# Bacteroides thetaiotaomicron BT_2751, Neuramindase-like protein

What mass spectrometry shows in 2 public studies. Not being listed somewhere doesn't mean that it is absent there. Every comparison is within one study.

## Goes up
Bacteroides thetaiotaomicron VPI-5482 cultures in minimal medium; egg-white protein vs yeast protein as sole carbon source: 2.9× (n=4)
whole cells of Bacteroides thetaiotaomicron VPI-5482; rokA (glucokinase) deletion vs wild type: 7× (n=5)
whole cells of Bacteroides thetaiotaomicron VPI-5482; rokA deletion in ppGpp0 background vs ppGpp0 alone: 5.7× (n=6)